== Mus musculus Foxk1 Forkhead box protein K1 ==

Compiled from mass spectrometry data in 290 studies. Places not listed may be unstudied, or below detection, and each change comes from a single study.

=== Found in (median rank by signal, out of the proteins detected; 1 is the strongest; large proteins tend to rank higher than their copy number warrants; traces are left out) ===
fetal liver HSPCs	no. 760 of 3800 (1 study)
naive CD4+ T cells	no. 1000 of 3800 (3 studies, 770 to 1100)
spleen T cells	no. 960 of 3300 (1 study)
induced regulatory T cells	no. 1100 of 3800 (1 study)
neocortex	no. 1300 of 5100 (1 study)
cytotoxic T cells	no. 1500 of 6600 (5 studies, 910 to 2200)
lymph node T cells	no. 1600 of 7000 (1 study)
colon epithelium (Mus musculus with Citrobacter rodentium)	no. 1500 of 6300 (1 study)
B cells	no. 1600 of 6800 (2 studies, 1200 to 2000)
blood progenitor cells	no. 1700 of 8300 (1 study)
dentate gyrus	no. 1400 of 4700 (1 study)
Th17 cells	no. 1700 of 6000 (1 study)
CD4+ T cells	no. 1800 of 7100 (7 studies, 1100 to 2300)
thymus	no. 1900 of 7800 (3 studies, 1600 to 4400)
ovary	no. 1800 of 6900 (2 studies, 930 to 2700)
MH22a cells	no. 1900 of 6300 (1 study)
mast cells	no. 1900 of 6600 (1 study)
activated B cells	no. 2100 of 7800 (2 studies, 1900 to 2400)
T cells	no. 1900 of 6100 (3 studies)
CD8+ T cells	no. 2000 of 6500 (15 studies, middle half 1700 to 2400)
mammary tumor cells	no. 1300 of 2700 (1 study)
leukemia stem cells	no. 2000 of 6100 (2 studies, 1200 to 2800)
thoracic aorta	no. 2300 of 7900 (1 study)
microglia	no. 2100 of 6700 (6 studies, 1900 to 2700)
glomerulus	no. 2300 of 7400 (2 studies, 2200 to 2500)
kidney glomerulus	no. 2600 of 8800 (1 study)
NSC-34 cells	no. 2200 of 6300 (1 study)
marginal zone B cells	no. 2000 of 4900 (1 study)
splenic marginal zone B cells	no. 2000 of 4900 (1 study)
MEF cells	no. 2000 of 5100 (1 study)
BMA3.1A7 cells	no. 2100 of 5500 (1 study)
activated CD4+ T cells	no. 1900 of 4600 (2 studies, 1100 to 2700)
pancreas	no. 2500 of 7900 (1 study)
spleen B cells	no. 2200 of 5900 (2 studies, 2000 to 2300)
N9 microglia	no. 2300 of 6300 (1 study)
forebrain excitatory neurons	no. 2000 of 4700 (1 study)
intestinal crypts	no. 1800 of 3800 (2 studies, 1400 to 2200)
Neuro-2a cells	no. 2500 of 6900 (3 studies, 2200 to 2600)
γδT17 cells	no. 2300 of 6100 (1 study)
spinal cord macrophages	no. 2700 of 8400 (1 study)
hepatoma cells	no. 2800 of 8600 (1 study)
blastocyst	no. 2200 of 5200 (2 studies, 2000 to 2500)
cortical neurons	no. 2900 of 8600 (1 study)
dentate gyrus granule cell layer	no. 2000 of 3700 (1 study)
ML-1 cells	no. 2700 of 7000 (1 study)
BV-2 cells	no. 2500 of 6200 (3 studies, 280 to 3900)
fibroblasts	no. 2600 of 6400 (2 studies, 2300 to 2800)
immortalized bone marrow-derived macrophages	no. 2300 of 5100 (3 studies, 2300 to 3000)
retina	no. 2600 of 6100 (5 studies, 1000 to 4700)
Pfa1 cells	no. 2100 of 4100 (1 study)
late 1-cell embryo	no. 2500 of 5200 (2 studies, 2100 to 2800)
lung tumor	no. 2300 of 4400 (1 study)
T-cell blasts	no. 2200 of 4100 (1 study)
RAW264.7 cells	no. 2600 of 5700 (2 studies, 2400 to 2800)
bone marrow inflammatory monocytes	no. 2800 of 6700 (1 study)
bone marrow monocytes	no. 2200 of 4100 (1 study)
Th2 cells	no. 3000 of 7200 (2 studies, 1900 to 4000)
LM3 cells	no. 2700 of 5800 (1 study)
NIH-3T3 cells	no. 2600 of 5700 (5 studies, 1800 to 3900)
pancreatic cancer cells	no. 3000 of 7100 (1 study)
AML cells	no. 2700 of 5600 (1 study)
natural killer cells	no. 2400 of 4600 (2 studies, 2100 to 2800)
spleen	no. 3300 of 8100 (7 studies, 1800 to 4900)
Paneth cells (Mus musculus with Salmonella enterica)	no. 2500 of 4600 (1 study)
neuroblastoma tumor	no. 3300 of 8200 (2 studies)
Paneth cells	no. 2500 of 4600 (1 study)
muscle	no. 2200 of 3500 (1 study)
muscle stem cells	no. 2900 of 5900 (2 studies, 2300 to 3400)
colon epithelial cells	no. 3200 of 7300 (2 studies, 3100 to 3300)
E0771 cells	no. 2900 of 6000 (1 study)
neural retina	no. 3000 of 6200 (2 studies)
bone marrow neutrophils	no. 2400 of 4000 (3 studies, 2200 to 2700)
mIMCD-3 cells	no. 2700 of 5100 (2 studies, 2300 to 3200)
Hepa 1-6 cells	no. 3400 of 7800 (1 study)
glomeruli	no. 3800 of 9700 (1 study)
embryonic fibroblasts	no. 3200 of 6800 (13 studies, middle half 2700 to 3500)
embryonic stem cells	no. 3100 of 6400 (7 studies, 2300 to 4500)
round spermatids	no. 3100 of 6100 (2 studies, 2700 to 3400)
pancreatic epithelial cells	no. 2900 of 5400 (1 study)
embryonic cerebral cortex	no. 3100 of 6200 (2 studies)
blood basophils	no. 2400 of 3700 (1 study)
nucleus pulposus	no. 2600 of 4300 (1 study)
activated splenocytes	no. 2800 of 5000 (1 study)
femur	no. 3200 of 6200 (1 study)
hematopoietic progenitor cells	no. 3300 of 6600 (1 study)
intestinal epithelial cells	no. 3500 of 7300 (1 study)
IMG microglial cells	no. 3600 of 7700 (2 studies, 3100 to 4100)
brain	no. 3500 of 7200 (10 studies, middle half 2800 to 3800)
primary neurons	no. 3900 of 9200 (1 study)
brain endothelial cells	no. 3300 of 6400 (2 studies, 1900 to 4700)
paw skin	no. 3400 of 6900 (2 studies)
cortex	no. 3400 of 6700 (1 study)
cerebral cortex	no. 3500 of 6900 (6 studies, 3000 to 4500)
Hoxb8 progenitor cells	no. 2900 of 4800 (1 study)
colon	no. 3800 of 8200 (4 studies, 2200 to 4700)
embryo head	no. 3600 of 7400 (1 study)
liver sinusoidal endothelial cells	no. 3400 of 6500 (1 study)
embryo	no. 3100 of 5400 (2 studies, 2800 to 3400)
cardiac outflow tract	no. 3300 of 6200 (1 study)
bone marrow	no. 3700 of 7600 (2 studies, 3400 to 4000)
primary myoblasts	no. 3300 of 6000 (1 study)
intestine	no. 3700 of 7600 (3 studies, 2800 to 4300)
kidney medullary cells	no. 2800 of 4200 (1 study)
GT1-7 cells	no. 2800 of 4200 (1 study)
lung adenocarcinoma cells	no. 3200 of 5500 (1 study)
somites	no. 3700 of 7500 (1 study)
subcutaneous adipose tissue	no. 4000 of 8700 (1 study)
prefrontal cortex	no. 3100 of 5100 (1 study)
tenocytes	no. 3400 of 6200 (1 study)
head	no. 3300 of 5800 (1 study)
J774A.1 cells	no. 3300 of 5900 (1 study)
bone marrow-derived macrophages	no. 3500 of 6300 (5 studies, 3200 to 4000)
bEnd.3 cells	no. 3200 of 5300 (2 studies, 2600 to 3800)
Ba/F3 cells	no. 3200 of 5300 (2 studies, 2600 to 3800)
visceral adipose tissue	no. 4100 of 8700 (1 study)
distal colon	no. 3400 of 6000 (1 study)
spinal cord stem cell cultures	no. 3100 of 4900 (1 study)
anterior presomitic mesoderm	no. 3800 of 7500 (1 study)
colon (Mus musculus with Citrobacter rodentium)	no. 3100 of 4700 (1 study)
lung	no. 3800 of 7400 (8 studies, middle half 3100 to 4200)
liver endothelial cells	no. 2800 of 4100 (1 study)
forebrain	no. 3900 of 7600 (1 study)
hepatocytes	no. 3800 of 7100 (2 studies, 3700 to 3900)
cortical astrocytes	no. 3600 of 6500 (1 study)
blood myeloid cells	no. 3500 of 6000 (1 study)
posterior presomitic mesoderm	no. 3900 of 7400 (1 study)
C2C12 cells	no. 3500 of 6100 (2 studies, 2600 to 4500)
skin fibroblasts	no. 3300 of 5400 (1 study)
LLC cells	no. 3400 of 5500 (1 study)
proximal colon	no. 3500 of 5900 (1 study)
hippocampus	no. 3800 of 6700 (6 studies, 1500 to 4500)
ileum	no. 3600 of 6100 (1 study)
spermatogonia	no. 3600 of 5900 (2 studies, 2800 to 4300)
cancer-associated fibroblasts	no. 3400 of 5500 (1 study)
forearm bone	no. 3700 of 6400 (1 study)
liver	no. 3800 of 6600 (21 studies, middle half 3400 to 4500)
pericytes	no. 3400 of 5000 (1 study)
stomach	no. 4300 of 8000 (2 studies, 3700 to 4900)
small intestine	no. 4000 of 6900 (1 study)
small cell lung cancer cells	no. 3600 of 5700 (1 study)
brown adipose tissue	no. 4300 of 7900 (1 study)
MutuDC cells	no. 3900 of 6400 (1 study)
cultured microglia	no. 4100 of 7000 (1 study)
preosteoclasts	no. 3600 of 5600 (1 study)
B16-F10 cells	no. 4200 of 7400 (1 study)
lung fibroblasts	no. 4200 of 7100 (1 study)
CGR8 cells	no. 3800 of 6000 (1 study)
testis	no. 4600 of 8600 (3 studies, 3500 to 5400)
large intestine	no. 4300 of 7300 (1 study)
cerebellum	no. 4100 of 6600 (3 studies, 3900 to 4500)
peritoneal macrophages	no. 4200 of 6800 (1 study)
kidney	no. 4600 of 7900 (5 studies, 2300 to 5300)
pelvis	no. 4000 of 6100 (1 study)
hypothalamus	no. 4100 of 6300 (1 study)
podocytes	no. 4600 of 7400 (1 study)
astrocytes	no. 4300 of 6200 (1 study)
hippocampal neurons	no. 4800 of 8000 (1 study)
striatum	no. 5000 of 8300 (2 studies, 4500 to 5400)
subcutaneous white adipose tissue	no. 4600 of 7100 (2 studies, 4000 to 5100)
gonadal adipose tissue	no. 4500 of 6400 (1 study)
pluripotent stem cells	no. 4900 of 7000 (1 study)
hippocampal graft (Homo sapiens with Mus musculus)	no. 5200 of 7600 (1 study)
thalamus	no. 5900 of 8800 (1 study)

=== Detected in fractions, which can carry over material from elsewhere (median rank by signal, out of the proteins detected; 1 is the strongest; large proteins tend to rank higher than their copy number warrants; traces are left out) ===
embryonic stem cells, chromatin	no. 1300 of 7900 (1 study)
bone marrow, cytoplasm	no. 2400 of 8000 (1 study)

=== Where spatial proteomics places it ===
nucleus	kidney, liver

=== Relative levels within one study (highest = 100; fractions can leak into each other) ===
late 1-cell embryo 100, blastocyst 76, MII oocytes 22
microglia 100, BV-2 cells 21, cultured microglia 17
paw skin 100, sciatic nerve 74, dorsal root ganglion 28, dorsal spinal cord 8

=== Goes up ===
primary CD4+ T cells from mice transduced with a Foxk1 vector vs primary CD4+ T cells from mice transduced with an empty vector; FOXK1 overexpression vs empty vector, non-stimulated: 11× (n=4)
primary CD4+ T cells from mice transduced with a Foxk1 vector vs primary CD4+ T cells from mice transduced with an empty vector; FOXK1 overexpression vs empty vector, both activated with CD3/CD28 for 24 h: 10× (n=4)
primary CD4+ T cells from mice transduced with a Foxk1 vector vs primary CD4+ T cells from mice transduced with an empty vector; FOXK1 overexpression vs empty vector, both activated with CD3/CD28 for 48 h: 20× (n=4)
mouse embryonic fibroblasts and early iPSC colonies during reprogramming with Yamanaka factors; day 3 vs day 0 of reprogramming, CYLD-deficient: 1.6× (n=3)
chromatin purified by SPACE from 46C mouse embryonic stem cells; 2i + LIF medium vs serum + LIF medium: 1.7× (n=2)
sorted male germ cells from mouse testis; early pachytene vs zygotene spermatocytes: 2.3× (n=3)

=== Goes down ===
primary B cells from mouse lymph nodes; activated vs naive: 1.9× (n=3)
B cells purified from lymph nodes of adult C57BL/6 mice; anti-IgM (40 h) vs naive: 1.5× (n=3)
subcellular fractions of mouse Ba/F3 cells expressing FLT3-ITD in the juxtamembrane domain; midostaurin (100 nM, 24 h) vs untreated: 2.1× (n=3)
single pre-implantation mouse embryos; FOXO inhibitor vs none, both under mTOR inhibitor for 2 days: 2× (n=5)
single pre-implantation mouse embryos; FOXO inhibitor vs none, both under mTOR inhibitor for 5 days: 2.3× (n=4)
single pre-implantation mouse embryos; FOXO inhibitor vs none, both with L-carnitine under mTOR inhibitor for 5 days: 1.8× (n=5)
membrane fraction of bone marrow cells from INR leukemic mice co-cultured with bone marrow endothelial cells; Compound 27 Elovl1 inhibitor (7 days) vs vehicle: 2.7× (n=3)
primary CD4+ T cells from mice transduced with an empty vector; CD3/CD28 activation for 48 h vs non-stimulated, empty vector: 1.7× (n=4)
CD8+ T cells from wild-type mice; Foxk1 knockout vs wild type, not stimulated: 2.3× (n=4)
CD8+ T cells from wild-type mice; Foxk1 knockout vs wild type, CD3/CD28 stimulation for 24 h: 2.5× (n=4)
primary cortical neurons cultured from E16.5 C57BL/6 mouse embryos; NMDA-induced chemical LTD vs untreated: 1.5× (n=4)
cultured early preimplantation embryos of mice; cycloheximide (12 h) vs untreated (12 h): quantified only in Control 12 h (n=2)
mouse oocytes and preimplantation embryos; late 2-cell embryo vs late 1-cell embryo: quantified only in late 1-cell (n=3)
liver of C57BL/6J mice; 4 weeks vs 1 week of age: 1.6× (n=10)
mouse MH22a hepatoma cells; tirapazamine-resistant subline (kept in 5 µM tirapazamine) vs parental line: 1.4× (n=3)
acutely isolated (CD11b MACS) microglia from mice; Cln3Δex7/8 homozygous vs control, at 12 months of age: 1.6× (n=4)
oocytes isolated from mouse ovaries; postnatal day 5 vs day 2: quantified only in P2 (n=6)
sorted male germ cells from mouse testis; zygotene vs leptotene spermatocytes: 6.1× (n=3)

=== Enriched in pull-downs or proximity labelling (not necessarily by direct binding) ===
mitotic lysate pellet of metaphase-arrested mouse E14Tg2a embryonic stem cells; flow-sorted mitotic chromosomes vs mitotic lysate pellet: 5.5× (n=3)

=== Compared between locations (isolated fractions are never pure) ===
Mus musculus; dentate gyrus granule cells vs CA pyramidal cells: 5.9× higher (n=2)
Mus musculus; kidney vs brain: 1.3× lower (n=2)
Mus musculus nuclear extract; lung vs liver, ZT7: 1.7× higher (n=3)
mouse neural stem cells; nucleus vs whole cell input: 1.6× higher (n=4)
mouse neural stem cells; nucleus vs cytosol: 1.8× higher (n=4)
Mus musculus T-cell blasts; TIS vs parental cell lysate: 8.6× higher (n=3)

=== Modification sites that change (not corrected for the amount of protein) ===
S199 phosphorylation (P42128): 3T3-L1 adipocytes differentiated in culture from fibroblasts; insulin stimulation vs no insulin, both untreated: 1.7× lower (n=4)
S199 phosphorylation (P42128): mouse Ba/F3 pro-B cells expressing JAK2; ruxolitinib and EPO vs EPO alone, wild-type JAK2: 1.6× higher (n=4)
S199 phosphorylation (P42128): mouse NIH3T3 cell clones stably expressing human Erk1; day 3 vs day 1 after plating, wild-type Erk1: 3.6× higher (n=3)
S199 and/or S209 phosphorylation (P42128): mouse 3T3-L1 adipocytes differentiated in culture; TNF vs untreated, both insulin-stimulated: 1.6× higher (n=4)
S209 phosphorylation (P42128): mouse Ba/F3 pro-B cells expressing JAK2; ruxolitinib and EPO vs EPO alone, wild-type JAK2: 1.6× higher (n=4)
S225 phosphorylation (P42128): mouse Ba/F3 pro-B cells expressing JAK2; JAK2 V617F vs wild-type JAK2, both untreated: 4.3× higher (n=4)
S229 phosphorylation (P42128): ULK1/ULK2 double knockout mouse embryonic fibroblasts; HBSS starvation (1 h) vs fed DMEM, in ULK1-re-expressing cells: 2.3× lower (n=5)
S229 phosphorylation (UID101346): mouse IB10 embryonic stem cells; 1 Gy X-rays vs unirradiated, 5 min after irradiation: 1.6× higher (n=6)
S235 phosphorylation (P42128): mouse Ba/F3 pro-B cells expressing JAK2; ruxolitinib and EPO vs EPO alone, wild-type JAK2: 2.1× higher (n=4)
S235 phosphorylation (P42128): mouse embryonic stem cells (E14TG2a) differentiated towards epiblast-like cells; 72 h of epiblast-like cell induction vs untreated: 4.1× higher (n=4)
S243 phosphorylation (P42128): mouse Ba/F3 pro-B cells expressing JAK2; JAK2 V617F vs wild-type JAK2, both untreated: 1.8× higher (n=4)
S243 phosphorylation (P42128): ULK1/ULK2 double knockout mouse embryonic fibroblasts; HBSS starvation (1 h) vs fed DMEM, in ULK1-re-expressing cells: 2.6× lower (n=5)
S243 phosphorylation (P42128): mouse embryonic stem cells (E14TG2a) differentiated towards epiblast-like cells; 72 h of epiblast-like cell induction vs untreated: 2.4× lower (n=4)
S243 phosphorylation (P42128): mouse embryonic stem cells grown in SILAC medium; etoposide (0.5 µM, 4 h) vs untreated: 1.6× lower (n=2)
S285 phosphorylation (P42128): mouse NIH3T3 cell clones stably expressing human Erk1; day 3 vs day 1 after plating, Erk1 R84H: 2.8× higher (n=3)
S402 phosphorylation (P42128): ULK1/ULK2 double knockout mouse embryonic fibroblasts; HBSS starvation (1 h) vs fed DMEM, in ULK1-re-expressing cells: 1.5× lower (n=5)
S402 phosphorylation (P42128): mouse embryonic stem cells (E14TG2a) differentiated towards epiblast-like cells; 72 h of epiblast-like cell induction vs untreated: 3.3× higher (n=4)
S406 phosphorylation (P42128): ULK1/ULK2 double knockout mouse embryonic fibroblasts; HBSS starvation (1 h) vs fed DMEM, in ULK1-re-expressing cells: 1.8× lower (n=5)
S406 phosphorylation (P42128): mouse embryonic stem cells (E14TG2a) differentiated towards epiblast-like cells; 72 h of epiblast-like cell induction vs untreated: 2.1× higher (n=4)
S406 phosphorylation (P42128): striatum of mice; low dose SKF vs vehicle: quantified only in vehicle (n=4)
S414 phosphorylation (P42128): mouse Ba/F3 pro-B cells expressing JAK2; JAK2 V617F vs wild-type JAK2, both untreated: 3.3× higher (n=4)
S414 phosphorylation (P42128): mouse embryonic stem cells (E14TG2a) differentiated towards epiblast-like cells; 72 h of epiblast-like cell induction vs untreated: 2.4× higher (n=4)
S414 phosphorylation (P42128): mouse embryonic stem cells grown in SILAC medium; cisplatin (5 µM, 4 h) vs untreated: 1.9× higher (n=6)
S414 phosphorylation (P42128): liver of mice; long-acting glucagon analogue vs vehicle, chow diet: 2.1× lower (n=4)
S414 phosphorylation (P42128): mouse NIH3T3 cell clones stably expressing human Erk1; day 3 vs day 1 after plating, Erk1 R84H: 3× lower (n=3)
S414 phosphorylation (P42128): mouse NIH3T3 cell clones stably expressing human Erk1; BVD-523 vs no inhibitor, Erk1 R84S, day 3: 2.7× lower (n=3)
S427 phosphorylation (P42128): ULK1/ULK2 double knockout mouse embryonic fibroblasts; HBSS starvation (1 h) vs fed DMEM, in ULK1-re-expressing cells: 1.8× lower (n=5)
S427 phosphorylation (P42128): mouse embryonic stem cells (E14TG2a) differentiated towards epiblast-like cells; 30 min of epiblast-like cell induction vs untreated: 4.9× higher (n=4)
S427 phosphorylation (P42128): mouse embryonic stem cells (E14TG2a) differentiated towards epiblast-like cells; 1 h of epiblast-like cell induction vs untreated: 4.3× higher (n=4)
S427 phosphorylation (P42128): mouse embryonic stem cells (E14TG2a) differentiated towards epiblast-like cells; 24 h of epiblast-like cell induction vs untreated: 5.2× higher (n=4)
S427 phosphorylation (P42128): mouse embryonic stem cells (E14TG2a) differentiated towards epiblast-like cells; 72 h of epiblast-like cell induction vs untreated: 11× higher (n=4)
S427 phosphorylation (UID101351): mouse IB10 embryonic stem cells; 1 Gy X-rays vs unirradiated, 5 min after irradiation: 1.8× lower (n=6)
S427 phosphorylation (P42128): mouse NIH3T3 cell clones stably expressing human Erk1; day 3 vs day 1 after plating, Erk1 R84H: 5.5× lower (n=3)
S431 phosphorylation (P42128): mouse Ba/F3 pro-B cells expressing JAK2; ruxolitinib and EPO vs EPO alone, wild-type JAK2: 2× higher (n=4)
S431 phosphorylation (P42128): ULK1/ULK2 double knockout mouse embryonic fibroblasts; HBSS starvation (1 h) vs fed DMEM, in ULK1-re-expressing cells: 1.5× lower (n=5)
S454 phosphorylation (P42128): mouse 3T3-L1 adipocytes differentiated in culture; LY2090314 (100 nM, 20 min) vs DMSO: 7× lower (n=4)
S454 phosphorylation (P42128): mouse Ba/F3 pro-B cells expressing JAK2; JAK2 V617F vs wild-type JAK2, both untreated: 1.6× higher (n=4)
S458 phosphorylation (P42128): 3T3-L1 adipocytes differentiated in culture from fibroblasts; insulin stimulation vs no insulin, both untreated: 1.9× lower (n=4)
S458 phosphorylation (P42128): mouse 3T3-L1 adipocytes differentiated in culture; LY2090314 (100 nM, 20 min) vs DMSO: 4× lower (n=4)
S458 phosphorylation (P42128): mouse Ba/F3 pro-B cells expressing JAK2; ruxolitinib and EPO vs EPO alone, wild-type JAK2: 2× higher (n=4)
S87 phosphorylation (P42128): mouse Ba/F3 pro-B cells expressing JAK2; JAK2 V617F vs wild-type JAK2, both untreated: 2.3× lower (n=4)
S87 phosphorylation (P42128): mouse Ba/F3 pro-B cells expressing JAK2 V617F; Ybx1 shRNA knockdown vs non-targeting shRNA: 1.9× lower (n=4)
S87 phosphorylation (P42128): quiescent primary lung fibroblasts from mice, grown to confluence in culture; 32 °C vs 37 °C, both in 350 mOsm/l medium: 1.5× lower (n=2)
T233 phosphorylation (P42128): mouse Ba/F3 pro-B cells expressing JAK2; ruxolitinib and EPO vs EPO alone, wild-type JAK2: 2.1× higher (n=4)
T408 phosphorylation (P42128): mouse Ba/F3 pro-B cells expressing JAK2; JAK2 V617F vs wild-type JAK2, both untreated: 6.4× higher (n=4)
T408 phosphorylation (P42128): mouse Ba/F3 pro-B cells expressing JAK2; EPO vs untreated, wild-type JAK2: 2.3× higher (n=4)
T408 phosphorylation (UID134466): mouse IB10 embryonic stem cells; 0.1 Gy X-rays vs unirradiated, 24 h after irradiation: 1.8× higher (n=6)
T422 phosphorylation (P42128): mouse 3T3-L1 adipocytes differentiated in culture; LY2090314 (100 nM, 20 min) vs DMSO: 11× lower (n=4)
T422 phosphorylation (P42128): mouse embryonic stem cells (E14TG2a) differentiated towards epiblast-like cells; 5 min of epiblast-like cell induction vs untreated: 3.9× higher (n=4)
T422 phosphorylation (P42128): mouse embryonic stem cells (E14TG2a) differentiated towards epiblast-like cells; 30 min of epiblast-like cell induction vs untreated: 8.1× higher (n=4)
T422 phosphorylation (P42128): mouse embryonic stem cells (E14TG2a) differentiated towards epiblast-like cells; 1 h of epiblast-like cell induction vs untreated: 7.8× higher (n=4)
T422 phosphorylation (P42128): mouse embryonic stem cells (E14TG2a) differentiated towards epiblast-like cells; 24 h of epiblast-like cell induction vs untreated: 8.1× higher (n=4)
T422 phosphorylation (P42128): mouse embryonic stem cells (E14TG2a) differentiated towards epiblast-like cells; 72 h of epiblast-like cell induction vs untreated: 24× higher (n=4)
T422 phosphorylation (UID134469): mouse IB10 embryonic stem cells; 1 Gy X-rays vs unirradiated, 5 min after irradiation: 1.8× lower (n=6)
T422 phosphorylation (UID134469): mouse IB10 embryonic stem cells; 0.1 Gy X-rays vs unirradiated, 0.5 h after irradiation: 1.5× higher (n=6)
T422 and/or S427 and/or S431 phosphorylation (P42128): quiescent primary lung fibroblasts from mice, grown to confluence in culture; 450 mOsm/l medium vs 350 mOsm/l control, both at 37 °C: 1.3× higher (n=2)
Y451 and/or S452 phosphorylation (P42128): mouse 3T3-L1 adipocytes differentiated in culture; insulin (100 nM, 10 min) vs no insulin, in MPQ-treated cells: 2.2× lower (n=4)